## Proteins in albumin- and IgG-depleted cerebrospinal fluid from people with essential tremor

Cerebrospinal fluid was collected from patients with essential tremor, a common movement disorder, before and after deep brain stimulation. Deep brain stimulation delivers electrical pulses through electrodes implanted in the brain. Albumin and immunoglobulin G, which dominate CSF, were removed with an affinity kit before digestion and label-free mass spectrometry. This page combines samples from both time points.

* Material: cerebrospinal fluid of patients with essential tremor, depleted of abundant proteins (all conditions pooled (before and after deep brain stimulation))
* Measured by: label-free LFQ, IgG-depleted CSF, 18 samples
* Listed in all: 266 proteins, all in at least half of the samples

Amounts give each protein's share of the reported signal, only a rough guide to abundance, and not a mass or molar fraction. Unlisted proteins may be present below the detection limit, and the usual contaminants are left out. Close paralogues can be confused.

rank	gene	protein	amount (%)	found_in
1	TF	Serotransferrin	25	18/18
2	PTGDS	Prostaglandin-H2 D-isomerase	6.3	18/18
3	HPX	Hemopexin	4.5	18/18
4	APOA1	Apolipoprotein A-I	4.3	18/18
5	APOE	Apolipoprotein E	3.9	18/18
6	C3	Complement C3	3.4	18/18
7	SERPINA1	Alpha-1-antitrypsin	3.2	18/18
8	A2M	Alpha-2-macroglobulin	2.3	18/18
9	ORM1	Alpha-1-acid glycoprotein 1	2.2	18/18
10	CLU	Clusterin	2.2	18/18
11	GC	Vitamin D-binding protein	2.1	18/18
12	CST3	Cystatin-C	1.8	18/18
13	TTR	Transthyretin	1.7	18/18
14	APOD	Apolipoprotein D	1.5	18/18
15	CHGB	Secretogranin-1	1.5	18/18
16	AGT	Angiotensinogen	1.5	18/18
17	C4A	Complement C4-A	1.5	18/18
18	CP	Ceruloplasmin	1.4	18/18
19	HP	Haptoglobin	1.3	18/18
20	CHGA	Chromogranin-A	1.2	18/18
21	IGHA1	Immunoglobulin heavy constant alpha 1	0.98	18/18
22	GSN	Gelsolin	0.97	18/18
23	SPARCL1	SPARC-like protein 1	0.95	18/18
24	DKK3	Dickkopf-related protein 3	0.93	18/18
25	SERPINA3	Alpha-1-antichymotrypsin	0.87	18/18
26	SERPINF1	Pigment epithelium-derived factor	0.84	18/18
27	SPP1	Osteopontin	0.81	18/18
28	ALB	Albumin	0.79	18/18
29	B2M	Beta-2-microglobulin	0.76	18/18
30	CNDP1	Beta-Ala-His dipeptidase	0.68	18/18
31	APOA4	Apolipoprotein A-IV	0.65	18/18
32	AHSG	Alpha-2-HS-glycoprotein	0.6	18/18
33	A1BG	Alpha-1B-glycoprotein	0.58	18/18
34	APLP1	Amyloid beta precursor like protein 1	0.57	18/18
35	APOA2	Apolipoprotein A-II	0.55	18/18
36	SERPINC1	Antithrombin-III	0.53	18/18
37	FN1	Fibronectin	0.5	18/18
38	FBLN1	Fibulin-1	0.45	18/18
39	CFH	Complement factor H	0.42	18/18
40	APP	Amyloid-beta precursor protein	0.41	18/18
41	SERPING1	Plasma protease C1 inhibitor	0.39	18/18
42	SCG3	Secretogranin-3	0.38	18/18
43	ORM2	Alpha-1-acid glycoprotein 2	0.36	18/18
44	KLK6	Kallikrein-6	0.36	18/18
45	ENPP2	Autotaxin	0.35	18/18
46	CHL1	Neural cell adhesion molecule L1-like protein	0.34	18/18
47	EFEMP1	EGF-containing fibulin-like extracellular matrix protein 1	0.33	18/18
48	IGKC	Immunoglobulin kappa constant	0.31	18/18
49	NRCAM	Neuronal cell adhesion molecule	0.3	18/18
50	CFB	Complement factor B	0.29	18/18
51	KNG1	Kininogen-1	0.27	18/18
52	F2	Prothrombin	0.26	18/18
53	VGF	Neurosecretory protein VGF	0.26	18/18
54	RNASE1	Ribonuclease pancreatic	0.25	18/18
55	AZGP1	Zinc-alpha-2-glycoprotein	0.24	18/18
56	PLG	Plasminogen	0.24	18/18
57	CNTN1	Contactin-1	0.24	18/18
58	NCAM1	Neural cell adhesion molecule 1	0.23	18/18
59	APOH	Beta-2-glycoprotein 1	0.23	18/18
60	B4GAT1	Beta-1,4-glucuronyltransferase 1	0.22	18/18
61	AFM	Afamin	0.18	18/18
62	NELL2	Protein kinase C-binding protein NELL2	0.17	18/18
63	CLSTN1	Calsyntenin-1	0.17	18/18
64	CD14	Monocyte differentiation antigen CD14	0.16	18/18
65	SCG2	Secretogranin-2	0.15	18/18
66	LRG1	Leucine-rich alpha-2-glycoprotein	0.15	18/18
67	IGFBP6	Insulin-like growth factor-binding protein 6	0.15	18/18
68	C7	Complement component C7	0.15	18/18
69	VTN	Vitronectin	0.15	18/18
70	HRG	Histidine-rich glycoprotein	0.14	18/18
71	SCG5	Neuroendocrine protein 7B2	0.14	18/18
72	NPC2	NPC intracellular cholesterol transporter 2	0.14	18/18
73	PCSK1N	ProSAAS	0.14	18/18
74	CLEC3B	Tetranectin	0.12	18/18
75	IGLL5/IGLC1	Immunoglobulin lambda-like polypeptide 5	0.11	18/18
76	C1S	Complement C1s subcomponent	0.11	18/18
77	HBB	Hemoglobin subunit beta	0.11	16/18
78	AMBP	Protein AMBP	0.11	18/18
79	PSAP	Prosaposin	0.1	18/18
80	IGFBP7	Insulin-like growth factor-binding protein 7	0.098	18/18
81	LSAMP	Limbic system-associated membrane protein	0.096	18/18
82	CHI3L1	Chitinase-3-like protein 1	0.095	18/18
83	FGB	Fibrinogen beta chain	0.094	18/18
84	SOD1	Superoxide dismutase [Cu-Zn]	0.093	17/18
85	BCAN	Brevican core protein	0.092	18/18
86	FGA	Fibrinogen alpha chain	0.089	18/18
87	PLTP	Phospholipid transfer protein	0.089	18/18
88	DAG1	Dystroglycan 1	0.087	18/18
89	ITIH2	Inter-alpha-trypsin inhibitor heavy chain H2	0.08	18/18
90	OGN	Mimecan	0.08	18/18
91	SERPINF2	Alpha-2-antiplasmin	0.08	18/18
92	SIRPA/SIRPB1	Tyrosine-protein phosphatase non-receptor type substrate 1	0.077	18/18
93	FGG	Fibrinogen gamma chain	0.077	18/18
94	C4B	Complement C4-B	0.076	18/18
95	FCGBP	IgGFc-binding protein	0.075	18/18
96	CD59	CD59 glycoprotein	0.075	18/18
97	PRNP	Major prion protein	0.072	17/18
98	LGALS3BP	Galectin-3-binding protein	0.069	18/18
99	ITIH4	Inter-alpha-trypsin inhibitor heavy chain H4	0.067	18/18
100	SERPIND1	Heparin cofactor 2	0.067	18/18
101	C1R	Complement C1r subcomponent	0.065	18/18
102	ECM1	Extracellular matrix protein 1	0.065	18/18
103	NTM	Neurotrimin	0.064	18/18
104	IGFBP2	Insulin-like growth factor-binding protein 2	0.063	18/18
105	PIK3IP1	Phosphoinositide-3-kinase-interacting protein 1	0.058	18/18
106	RBP4	Retinol-binding protein 4	0.056	18/18
107	CFI	Complement factor I	0.055	18/18
108	HBA1	Hemoglobin subunit alpha	0.055	12/18
109	SOD3	Extracellular superoxide dismutase [Cu-Zn]	0.054	18/18
110	C9	Complement component C9	0.054	16/18
111	THY1	Thy-1 membrane glycoprotein	0.053	17/18
112	LUM	Lumican	0.052	18/18
113	PEBP1	Phosphatidylethanolamine-binding protein 1	0.05	18/18
114	IGHA2	Immunoglobulin heavy constant alpha 2	0.049	18/18
115	CACNA2D1	Voltage-dependent calcium channel subunit alpha-2/delta-1	0.049	18/18
116	SERPINA6	Corticosteroid-binding globulin	0.048	18/18
117	CPE	Carboxypeptidase E	0.047	18/18
118	SEMA7A	Semaphorin-7A	0.047	18/18
119	NPTXR	Neuronal pentraxin receptor	0.046	18/18
120	CNTN2	Contactin-2	0.046	18/18
121	FAM3C	Protein FAM3C	0.045	18/18
122	CRTAC1	Cartilage acidic protein 1	0.043	18/18
123	SPARC	SPARC	0.041	18/18
124	IGLC6	Immunoglobulin lambda constant 6	0.04	18/18
125	CADM1	Cell adhesion molecule 1	0.04	18/18
126	NPTX1	Neuronal pentraxin-1	0.04	17/18
127	ITIH1	Inter-alpha-trypsin inhibitor heavy chain H1	0.039	18/18
128	BTD	Biotinidase	0.038	18/18
129	MCAM	Cell surface glycoprotein MUC18	0.038	18/18
130	SERPINA7	Thyroxine-binding globulin	0.037	18/18
131	PENK	Proenkephalin-A	0.037	17/18
132	PGLYRP2	N-acetylmuramoyl-L-alanine amidase	0.037	18/18
133	IGHM	Immunoglobulin heavy constant mu	0.036	17/18
134	CDH13	Cadherin-13	0.036	18/18
135	PCOLCE	Procollagen C-endopeptidase enhancer 1	0.036	18/18
136	PKM	Pyruvate kinase PKM	0.035	18/18
137	NEGR1	Neuronal growth regulator 1	0.035	16/18
138	CADM4	Cell adhesion molecule 4	0.035	18/18
139	NBL1	Neuroblastoma suppressor of tumorigenicity 1	0.035	16/18
140	OPCML	Opioid-binding protein/cell adhesion molecule	0.033	18/18
141	CALR	Calreticulin	0.032	18/18
142	COL6A1	Collagen alpha-1(VI) chain	0.032	18/18
143	CD99L2	CD99 antigen-like protein 2	0.031	18/18
144	PROS1	Vitamin K-dependent protein S	0.031	18/18
145	ATP6AP1	V-type proton ATPase subunit S1	0.031	18/18
146	PTPRZ1	Receptor-type tyrosine-protein phosphatase zeta	0.03	18/18
147	CDH2	Cadherin-2	0.029	18/18
148	APLP2	Amyloid beta precursor like protein 2	0.029	18/18
149	NCAM2	Neural cell adhesion molecule 2	0.029	18/18
150	GPX3	Glutathione peroxidase 3	0.028	18/18
151	VSTM2A	V-set and transmembrane domain-containing protein 2A	0.027	16/18
152	CSF1R	Macrophage colony-stimulating factor 1 receptor	0.026	18/18
153	GM2A	Ganglioside GM2 activator	0.026	17/18
154	F12	Coagulation factor XII	0.025	18/18
155	CADM3	Cell adhesion molecule 3	0.025	18/18
156	MEGF8	Multiple epidermal growth factor-like domains protein 8	0.024	18/18
157	GOT1	Aspartate aminotransferase, cytoplasmic	0.024	18/18
158	IGF2	Insulin-like growth factor 2	0.024	17/18
159	ALCAM	CD166 antigen	0.023	16/18
160	ALDOA	Fructose-bisphosphate aldolase A	0.023	18/18
161	PEBP4	Phosphatidylethanolamine-binding protein 4	0.023	16/18
162	PON1	Serum paraoxonase/arylesterase 1	0.023	18/18
163	NCAN	Neurocan core protein	0.023	18/18
164	SPOCK1	Testican-1	0.022	18/18
165	CTSD	Cathepsin D	0.022	18/18
166	LDHB	L-lactate dehydrogenase B chain	0.021	17/18
167	NRXN3	Neurexin-3	0.021	16/18
168	CUTA	Protein CutA	0.021	16/18
169	PI16	Peptidase inhibitor 16	0.02	18/18
170	CD44	CD44 antigen	0.02	16/18
171	TIMP1	Metalloproteinase inhibitor 1	0.02	15/18
172	ENDOD1	Endonuclease domain-containing 1 protein	0.019	18/18
173	OMG	Oligodendrocyte-myelin glycoprotein	0.018	16/18
174	PAM	Peptidyl-glycine alpha-amidating monooxygenase	0.018	18/18
175	PTPRN2	Receptor-type tyrosine-protein phosphatase N2	0.017	17/18
176	C1QC	Complement C1q subcomponent subunit C	0.017	17/18
177	C5	Complement C5	0.016	18/18
178	CGREF1	Cell growth regulator with EF hand domain protein 1	0.016	18/18
179	C2	Complement C2	0.016	18/18
180	LY6H	Lymphocyte antigen 6H	0.016	12/18
181	SERPINA4	Kallistatin	0.015	16/18
182	IGFBP4	Insulin-like growth factor-binding protein 4	0.014	17/18
183	SEZ6	Seizure protein 6 homolog	0.014	17/18
184	CFD	Complement factor D	0.014	15/18
185	NEO1	Neogenin	0.014	16/18
186	CD163	Scavenger receptor cysteine-rich type 1 protein M130	0.013	16/18
187	RNASET2	Ribonuclease T2	0.013	18/18
188	ALDOC	Fructose-bisphosphate aldolase C	0.013	18/18
189	MEGF10	Multiple epidermal growth factor-like domains protein 10	0.013	16/18
190	RELN	Reelin	0.013	16/18
191	NUCB1	Nucleobindin-1	0.013	18/18
192	BASP1	Brain acid soluble protein 1	0.013	18/18
193	FSTL1	Follistatin-related protein 1	0.013	17/18
194	TMSB4X	Thymosin beta-4	0.013	9/18
195	MMP2	72 kDa type IV collagenase	0.013	18/18
196	NPDC1	Neural proliferation differentiation and control protein 1	0.012	13/18
197	ACTG1/ACTB	Actin, cytoplasmic 2	0.012	15/18
198	NRXN2	Neurexin-2	0.012	16/18
199	EPHA4	Ephrin type-A receptor 4	0.011	16/18
200	C8A	Complement component C8 alpha chain	0.011	17/18
201	NFASC	Neurofascin	0.011	16/18
202	SEZ6L2	Seizure 6-like protein 2	0.011	14/18
203	OMD	Osteomodulin	0.01	17/18
204	C6	Complement component C6	0.01	17/18
205	ISLR	Immunoglobulin superfamily containing leucine-rich repeat protein	0.01	16/18
206	IGSF8	Immunoglobulin superfamily member 8	0.0096	17/18
207	EXTL2	Exostosin-like 2	0.0093	14/18
208	PLXDC2	Plexin domain-containing protein 2	0.0092	17/18
209	CFHR1	Complement factor H-related protein 1	0.0091	16/18
210	C8G	Complement component C8 gamma chain	0.0089	14/18
211	SERPINI1	Neuroserpin	0.0086	13/18
212	ATRN	Attractin	0.0083	14/18
213	LRRC4B	Leucine-rich repeat-containing protein 4B	0.0083	14/18
214	LCAT	Phosphatidylcholine-sterol acyltransferase	0.0083	13/18
215	TNFRSF21	Tumor necrosis factor receptor superfamily member 21	0.0083	14/18
216	SAA4	Serum amyloid A-4 protein	0.0082	11/18
217	CSF1	Macrophage colony-stimulating factor 1	0.0081	17/18
218	TGOLN2	Trans-Golgi network integral membrane protein 2	0.0076	16/18
219	MDH1	Malate dehydrogenase, cytoplasmic	0.0075	14/18
220	C16orf89	UPF0764 protein C16orf89	0.0074	17/18
221	CCN3	CCN family member 3	0.0072	14/18
222	FGFR1	Fibroblast growth factor receptor 1	0.0072	15/18
223	NRXN1	Neurexin-1	0.0069	11/18
224	IGHV3-13/IGHV3-48/IGHV3-53/…	Immunoglobulin heavy variable 3-13	0.0068	11/18
225	SPOCK2	Testican-2	0.0067	15/18
226	COL18A1	Collagen alpha-1(XVIII) chain	0.0066	14/18
227	IL6ST	Interleukin-6 receptor subunit beta	0.0066	11/18
228	TPI1	Triosephosphate isomerase	0.0065	14/18
229	NRN1	Neuritin	0.0064	12/18
230	SELENOP	Selenoprotein P	0.0064	15/18
231	NPPC	C-type natriuretic peptide	0.0063	15/18
232	HSPG2	Basement membrane-specific heparan sulfate proteoglycan core protein	0.0062	15/18
233	COL1A1	Collagen alpha-1(I) chain	0.006	10/18
234	SLITRK1	SLIT and NTRK-like protein 1	0.006	12/18
235	GPR37L1	G-protein coupled receptor 37-like 1	0.0058	11/18
236	SEZ6L	Seizure 6-like protein	0.0057	13/18
237	PTPRN	Receptor-type tyrosine-protein phosphatase-like N	0.0057	14/18
238	GAP43	Neuromodulin	0.0052	13/18
239	WFIKKN2	WAP, Kazal, immunoglobulin, Kunitz and NTR domain-containing protein 2	0.0051	16/18
240	LMAN2	Vesicular integral-membrane protein VIP36	0.0049	9/18
241	C1QB	Complement C1q subcomponent subunit B	0.0048	9/18
242	CLSTN3	Calsyntenin-3	0.0047	13/18
243	TGFBI	Transforming growth factor-beta-induced protein ig-h3	0.0045	10/18
244	AXL	Tyrosine-protein kinase receptor UFO	0.0045	14/18
245	CPQ	Carboxypeptidase Q	0.0043	14/18
246	RGMB	Repulsive guidance molecule B	0.0042	9/18
247	GOLIM4	Golgi integral membrane protein 4	0.0041	16/18
248	CADM2	Cell adhesion molecule 2	0.0038	10/18
249	AGRN	Agrin	0.0036	9/18
250	C8B	Complement component C8 beta chain	0.0035	13/18
251	CNTNAP4	Contactin-associated protein-like 4	0.003	12/18
252	GOLM1	Golgi membrane protein 1	0.003	9/18
253	IGFALS	Insulin-like growth factor-binding protein complex acid labile subunit	0.0029	11/18
254	IDS	Iduronate 2-sulfatase	0.0029	9/18
255	KLKB1	Plasma kallikrein	0.0028	12/18
256	FAIM2	Protein lifeguard 2	0.0028	9/18
257	RARRES2	Retinoic acid receptor responder protein 2	0.0026	13/18
258	CYCS	Cytochrome c	0.0026	9/18
259	CTSZ	Cathepsin Z	0.0025	11/18
260	TMEM132A	Transmembrane protein 132A	0.0021	10/18
261	IGHV3-23	Immunoglobulin heavy variable 3-23	0.002	9/18
262	APOL1	Apolipoprotein L1	0.0019	11/18
263	CBLN3	Cerebellin-3	0.0019	10/18
264	YWHAZ	14-3-3 protein zeta/delta	0.0017	12/18
265	MEGF9	Multiple epidermal growth factor-like domains protein 9	0.0017	11/18
266	MT1X/MT2A/MT1G/…	Metallothionein-1X	0.0014	9/18

Once albumin is depleted, serotransferrin leads the list, followed by prostaglandin-H2 D-isomerase, the signature CSF protein made by the leptomeninges and choroid plexus. Brain-derived proteins such as cystatin C, transthyretin, chromogranin A, secretogranins 1 and 3, SPARC-like protein 1 and amyloid precursor proteins sit among carrier, complement and protease-inhibitor proteins that cross from plasma. Albumin and immunoglobulin kappa chain are still detected because depletion removes most but not all of them, and IgA is not a target of the kit. The 18 samples include samples taken before and after stimulation from the same patients, so they come from fewer individuals.